# IL31RA – Interleukin-31 receptor subunit alpha in Homo sapiens

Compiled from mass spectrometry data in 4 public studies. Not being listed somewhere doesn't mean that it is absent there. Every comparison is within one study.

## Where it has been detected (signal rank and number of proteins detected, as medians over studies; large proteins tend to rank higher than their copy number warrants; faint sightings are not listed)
- pancreatic cancer cells — no. 4000 of 6300 (1 study)
- Huh7 cells — no. 4500 of 7400 (1 study)
- lymphoma cell lines — no. 6300 of 9100 (1 study)

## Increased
- human blood outgrowth endothelial cells grown in culture; interferon gamma vs untreated: quantified only in BOEC IFNγ (n=3)
- cultured human kidney endothelial cells; interferon gamma vs untreated: quantified only in Kidney IFNγ (n=3)
- cultured human lung endothelial cells; interferon gamma vs untreated: quantified only in Lung IFNγ (n=3)